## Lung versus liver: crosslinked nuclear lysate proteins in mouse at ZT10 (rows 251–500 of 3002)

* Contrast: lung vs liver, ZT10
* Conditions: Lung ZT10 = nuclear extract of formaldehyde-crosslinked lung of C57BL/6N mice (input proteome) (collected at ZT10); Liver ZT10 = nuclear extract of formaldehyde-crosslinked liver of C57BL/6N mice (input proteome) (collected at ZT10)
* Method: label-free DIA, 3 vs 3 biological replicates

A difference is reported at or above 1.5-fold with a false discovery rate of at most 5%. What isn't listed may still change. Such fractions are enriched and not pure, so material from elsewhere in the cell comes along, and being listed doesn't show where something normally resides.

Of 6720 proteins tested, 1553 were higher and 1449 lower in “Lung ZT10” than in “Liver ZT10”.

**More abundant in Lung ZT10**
gene_name,protein,fold
Mme,Neprilysin,26x
Niban2,Protein Niban 2,26x
Nrp1,Neuropilin-1,26x
S100a6,Protein S100-A6,25x
Lmo7,LIM domain only 7,25x
Myof,Myoferlin,24x
Anxa2,Annexin A2,24x
Csrp1,Cysteine and glycine-rich protein 1,24x
Irag1,"Inositol 1,4,5-triphosphate receptor associated 1",24x
Jcad,Junctional cadherin 5-associated protein,24x
Nherf2,Na(+)/H(+) exchange regulatory cofactor NHE-RF2,24x
Itgb3,Integrin beta-3,24x
S100a10,Protein S100-A10,23x
Nid2,Nidogen-2,23x
Src,Proto-oncogene tyrosine-protein kinase Src,23x
Slco2a1,Solute carrier organic anion transporter family member 2A1,23x
Col6a3,"Collagen, type VI, alpha 3",23x
Fermt3,Fermitin family homolog 3,22x
Klc3,Kinesin light chain 3,22x
Col6a1,Collagen alpha-1(VI) chain,22x
Vim,Vimentin,22x
Gsn,Gelsolin,22x
Ezr,Ezrin,22x
Parvb,Beta-parvin,21x
Cnn2,Calponin-2,21x
S100a11,Protein S100-A11,21x
Ahnak2,AHNAK nucleoprotein 2,20x
Palm,Paralemmin-1,20x
Msn,Moesin,20x
Dpysl2,Dihydropyrimidinase-related protein 2,20x
Col6a2,Collagen alpha-2(VI) chain,19x
Bgn,Biglycan,19x
Cyp2s1,Cytochrome P450 2S1,19x
Pard3b,Partitioning defective 3 homolog B,19x
Myh11,Myosin-11,18x
Mxra8,Matrix remodeling-associated protein 8,18x
Myo1c,Unconventional myosin-Ic,18x
Calcrl,Calcitonin gene-related peptide type 1 receptor,18x
Tgfb1i1,Transforming growth factor beta-1-induced transcript 1 protein,17x
Lama2,Laminin subunit alpha-2,17x
Iqgap1,Ras GTPase-activating-like protein IQGAP1,17x
Gucy1a1,Guanylate cyclase soluble subunit alpha-1,17x
Tns1,Tensin-1,17x
Nrip1,Nuclear receptor-interacting protein 1,17x
Kank3,KN motif and ankyrin repeat domain-containing protein 3,16x
Cdc42bpg,Serine/threonine-protein kinase MRCK gamma,16x
Gucy1b1,Guanylate cyclase soluble subunit beta-1,16x
Bmpr2,Bone morphogenetic protein receptor type-2,16x
Relb,Transcription factor RelB,16x
Cyp2u1,Cytochrome P450 2U1,16x
S100a9,Protein S100-A9,16x
Gpx3,Glutathione peroxidase 3,15x
Aspn,Asporin,15x
Plpp1,Phospholipid phosphatase 1,15x
Tpm4,Tropomyosin alpha-4 chain,15x
Sparc,SPARC,15x
Pitpnm1,Membrane-associated phosphatidylinositol transfer protein 1,15x
Epn2,Epsin-2,15x
Tpm2,Tropomyosin beta chain,15x
Ca1,Carbonic anhydrase 1,15x
Zyx,Zyxin,14x
S100a8,Protein S100-A8,14x
Epb41l2,Band 4.1-like protein 2,14x

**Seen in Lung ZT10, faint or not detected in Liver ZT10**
gene_name,protein_name,replicates_detected
Col5a1,Collagen alpha-1(V) chain,3/3
Tacstd2,Tumor-associated calcium signal transducer 2,3/3
Dtna,Dystrobrevin alpha,3/3
Prr15l,Proline-rich protein 15-like protein,3/3
Ntn4,Netrin-4,3/3
Ptprm,Receptor-type tyrosine-protein phosphatase mu,3/3
Myo5c,Myosin VC,3/3
Rab27b,Ras-related protein Rab-27B,3/3
Flrt3,Leucine-rich repeat transmembrane protein FLRT3,3/3
Synpo2,Synaptopodin-2,3/3
Adh7,All-trans-retinol dehydrogenase [NAD(+)] ADH7,3/3
Myoz2,Myozenin-2,3/3
Alox12,Polyunsaturated fatty acid lipoxygenase ALOX12,3/3
Gzma,Granzyme A,3/3
Itga2,Integrin alpha-2,3/3
Arhgap24,Rho GTPase-activating protein 24,3/3
Scrn1,Secernin-1,3/3
Arl13b,ADP-ribosylation factor-like protein 13B,3/3
Efemp2,EGF-containing fibulin-like extracellular matrix protein 2,3/3
Csnk1e,Casein kinase I isoform epsilon,3/3
Eps8l1,Epidermal growth factor receptor kinase substrate 8-like protein 1,3/3
Reck,Reversion-inducing cysteine-rich protein with Kazal motifs,3/3
Spock2,Testican-2,3/3
Rgs18,Regulator of G-protein signaling 18,3/3
Eln,Elastin,3/3
Nefl,Neurofilament light polypeptide,3/3
Enah,Protein enabled homolog,3/3
Atp8a1,Phospholipid-transporting ATPase IA,3/3
Cpm,Carboxypeptidase M,3/3
Cxcl15,C-X-C motif chemokine 15,3/3
Nbea,Neurobeachin,3/3
Myoz1,Myozenin-1,3/3
Mcf2l,Guanine nucleotide exchange factor DBS,3/3
Thbs3,Thrombospondin-3,3/3
Sfn,14-3-3 protein sigma,3/3
Ddr2,Discoidin domain-containing receptor 2,3/3
Plaur,Urokinase plasminogen activator surface receptor,3/3
Zfp185,"Isoform of Q62394, Zinc finger protein 185",3/3
Fmnl1,Formin-like protein 1,3/3
Rgcc,Regulator of cell cycle RGCC,3/3
Dusp14,Dual specificity protein phosphatase 14,3/3
Adrb2,Beta-2 adrenergic receptor,3/3
Scube2,"Signal peptide, CUB and EGF-like domain-containing protein 2",3/3
Pde8b,"High affinity cAMP-specific and IBMX-insensitive 3',5'-cyclic phosphodiesterase 8B",3/3
Mgl2,Macrophage galactose N-acetyl-galactosamine specific lectin 2,3/3
Baz2a,Bromodomain adjacent to zinc finger domain protein 2A,3/3
Mybpc3,"Myosin-binding protein C, cardiac-type",3/3
Scn3b,Sodium channel regulatory subunit beta-3,3/3
Megf6,Multiple epidermal growth factor-like domains protein 6,3/3
Pof1b,Protein POF1B,3/3
H2-Q8,"H-2 class I histocompatibility antigen, Q8 alpha chain",3/3
Rsph9,Radial spoke head protein 9 homolog,3/3
Ikbip,Inhibitor of nuclear factor kappa-B kinase-interacting protein,3/3
H2bc21,Histone H2B type 2-E,3/3
Ly6g6f,Ly6g6f protein,3/3
Mpig6b,Megakaryocyte and platelet inhibitory receptor G6b,3/3
Osmr,Oncostatin-M-specific receptor subunit beta,3/3
Gltp,Glycolipid transfer protein,3/3
Tspan8,Tetraspanin-8,3/3
Arxes1/Arxes2,Adipocyte-related X-chromosome expressed sequence 1,3/3
Mmp9,Matrix metalloproteinase-9,3/3
Col4a6,"Collagen, type IV, alpha 6",3/3

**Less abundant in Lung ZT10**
gene_name,protein_name,fold
Cyp2d26,Cytochrome P450 2D26,26x
Fdft1,Squalene synthase,26x
Pcyt2,Ethanolamine-phosphate cytidylyltransferase,25x
Acad11,Acyl-CoA dehydrogenase family member 11,25x
Ndrg2,Protein NDRG2,25x
Gpt,Alanine aminotransferase 1,25x
Acat2,"Acetyl-CoA acetyltransferase, cytosolic",25x
Prodh,"Proline dehydrogenase 1, mitochondrial",25x
Gcat,"2-amino-3-ketobutyrate coenzyme A ligase, mitochondrial",25x
Pcbd1,Pterin-4-alpha-carbinolamine dehydratase,24x
Kyat3,Kynurenine--oxoglutarate transaminase 3,23x
Echdc3,"Enoyl-CoA hydratase domain-containing protein 3, mitochondrial",23x
Rida,2-iminobutanoate/2-iminopropanoate deaminase,22x
Gstz1,Maleylacetoacetate isomerase,22x
Hmgcl,"Hydroxymethylglutaryl-CoA lyase, mitochondrial",22x
Cmbl,Carboxymethylenebutenolidase homolog,22x
Aldh7a1,Alpha-aminoadipic semialdehyde dehydrogenase,21x
Aldh4a1,"Delta-1-pyrroline-5-carboxylate dehydrogenase, mitochondrial",21x
Adamts1,A disintegrin and metalloproteinase with thrombospondin motifs 1,21x
Adh1,Alcohol dehydrogenase 1,21x
Hsd3b7,3 beta-hydroxysteroid dehydrogenase type 7,20x
Cat,Catalase,20x
Fmo5,Flavin-containing monooxygenase 5,20x
Fggy,FGGY carbohydrate kinase domain-containing protein,20x
Ces1,Liver carboxylesterase 1,20x
Sptbn2,Spectrin beta chain,19x
Hagh,"Hydroxyacylglutathione hydrolase, mitochondrial",19x
Mpst,3-mercaptopyruvate sulfurtransferase,19x
Abhd14b,Putative protein-lysine deacylase ABHD14B,19x
Fahd1,"Oxaloacetate tautomerase FAHD1, mitochondrial",19x
Crot,Peroxisomal carnitine O-octanoyltransferase,19x
Gsta3,Glutathione S-transferase A3,19x
Grhpr,Glyoxylate reductase/hydroxypyruvate reductase,19x
Scd1,Acyl-CoA desaturase 1,19x
Acot4,Peroxisomal succinyl-coenzyme A thioesterase,18x
Nit2,Omega-amidase NIT2,18x
Nnmt,Nicotinamide N-methyltransferase,18x
Gstm6,Glutathione S-transferase Mu 6,18x
Cyp4f14,Leukotriene-B4 omega-hydroxylase 3,18x
Sc5d,Lathosterol oxidase,18x
Sult1d1,Sulfotransferase 1 family member D1,18x
Endog,"Endonuclease G, mitochondrial",18x
Lactb2,Endoribonuclease LACTB2,17x
Gbe1,"1,4-alpha-glucan-branching enzyme",17x
Acaa2,"3-ketoacyl-CoA thiolase, mitochondrial",17x
Ugdh,UDP-glucose 6-dehydrogenase,17x
Bphl,Serine hydrolase BPHL,17x
Hbp1,HMG box-containing protein 1,17x
Dbi,Acyl-CoA-binding protein,17x
Stard10,START domain-containing protein 10,16x
Pm20d1,N-fatty-acyl-amino acid synthase/hydrolase PM20D1,16x
Ak4,"Adenylate kinase 4, mitochondrial",16x
Tmem135,Transmembrane protein 135,15x
Shmt2,"Serine hydroxymethyltransferase, mitochondrial",15x
Ebp,"3-beta-hydroxysteroid-Delta(8),Delta(7)-isomerase",15x
Thrsp,Thyroid hormone-inducible hepatic protein,15x
Fdps,Farnesyl pyrophosphate synthase,15x
Cyp3a13,Cytochrome P450 3A13,15x
Amt,"Aminomethyltransferase, mitochondrial",15x
Bckdhb,"2-oxoisovalerate dehydrogenase subunit beta, mitochondrial",15x
Idh1,Isocitrate dehydrogenase [NADP] cytoplasmic,15x
Cryz,Quinone oxidoreductase,14x
Cluh,Clustered mitochondria protein homolog,14x

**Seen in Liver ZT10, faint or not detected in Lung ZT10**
symbol,protein,replicates_detected
Qprt,Nicotinate-nucleotide pyrophosphorylase [carboxylating],3/3
Hsd3b3,3 beta-hydroxysteroid dehydrogenase/Delta 5-->4-isomerase type 3,3/3
Hsd3b1,3 beta-hydroxysteroid dehydrogenase/Delta 5-->4-isomerase type 1,3/3
Slc2a2,"Solute carrier family 2, facilitated glucose transporter member 2",3/3
Rdh16f2,Cis-retinol/3alpha hydroxysterol short-chain dehydrogenase-like protein,3/3
Pbld1,Phenazine biosynthesis-like domain-containing protein 1,3/3
Rnase1,Ribonuclease pancreatic,3/3
Lin7a,Protein lin-7 homolog A,3/3
Slc38a3,Sodium-coupled neutral amino acid transporter 3,3/3
Ugt3a1,UDP-glucuronosyltransferase 3A1,3/3
Akr1c12,Aldo-keto reductase a,3/3
Bbox1,Gamma-butyrobetaine dioxygenase,3/3
Clec4f,C-type lectin domain family 4 member F,3/3
Acnat2,Acyl-coenzyme A amino acid N-acyltransferase 2,3/3
Cyp2a5,Cytochrome P450 2A5,3/3
Cyp17a1,"Steroid 17-alpha-hydroxylase/17,20 lyase",3/3
Aadat,"Kynurenine/alpha-aminoadipate aminotransferase, mitochondrial",3/3
Acnat1,Acyl-coenzyme A amino acid N-acyltransferase 1,3/3
Galm,Galactose mutarotase,3/3
Prodh2,Hydroxyproline dehydrogenase,3/3
Cyp3a44,Cytochrome P450 3A,3/3
Pter,N-acetyltaurine hydrolase,3/3
Msmo1,Methylsterol monooxygenase 1,3/3
Gchfr,GTP cyclohydrolase 1 feedback regulatory protein,3/3
Sugct,Succinyl-CoA:glutarate CoA-transferase,3/3
Tdo2,"Tryptophan 2,3-dioxygenase",3/3
Khk,Ketohexokinase,3/3
Acmsd,2-amino-3-carboxymuconate-6-semialdehyde decarboxylase,3/3
Rdh16,Retinol dehydrogenase 16,3/3
Soat2,Sterol O-acyltransferase 2,3/3
Ugt2b37,"Isoform of P17717, UDP-glucuronosyltransferase",3/3
Cyp4f15,"Isoform of Q99N18, Cyp4f15 protein",3/3
Hnf4a,Hepatocyte nuclear factor 4-alpha,3/3
G6pc1,Glucose-6-phosphatase catalytic subunit 1,3/3
Fabp2,"Fatty acid-binding protein, intestinal",3/3
Ca5a,"Carbonic anhydrase 5A, mitochondrial",3/3
Gimd1,GTPase IMAP family member GIMD1,3/3
Slc35a3,"Isoform of Q8R1T4, Solute carrier family 35 (UDP-N-acetylglucosamine (UDP-GlcNAc) transporter), member 3",3/3
Nags,"N-acetylglutamate synthase, mitochondrial",3/3
Prss3b,RIKEN cDNA 2210010C04 gene,3/3
Sgk2,Serine/threonine-protein kinase Sgk2,3/3
Sult1c2,Sulfotransferase 1C2,3/3
Abcg8,ATP-binding cassette sub-family G member 8,3/3
Prox1,Prospero homeobox protein 1,3/3
Rdh16f1,"Rdh16f1 readthrough, RDH16 family member 1",3/3
Acy3,N-acyl-aromatic-L-amino acid amidohydrolase (carboxylate-forming),3/3
Cyp2b13,Cytochrome P450,3/3
Coq3,"Ubiquinone biosynthesis O-methyltransferase, mitochondrial",3/3
Pbld2,Phenazine biosynthesis-like domain-containing protein 2,3/3
Glt1d1,Glycosyltransferase 1 domain-containing protein 1,3/3
Ces2a,Pyrethroid hydrolase Ces2a,3/3
Pigr,Polymeric immunoglobulin receptor,3/3
Pex11a,Peroxisomal membrane protein 11A,3/3
Ugt2b35,UDP-glucuronosyltransferase,3/3
Kmo,Kynurenine 3-monooxygenase,3/3
Mup3,Major urinary protein 3,3/3
Gm4756,Predicted gene 4756,3/3
Tymp,Thymidine phosphorylase,3/3
Gfra1,GDNF family receptor alpha-1,3/3
Ces3b,Carboxylesterase 3B,3/3
Mlx,Max-like protein X,3/3
Sdhaf4,"Succinate dehydrogenase assembly factor 4, mitochondrial",3/3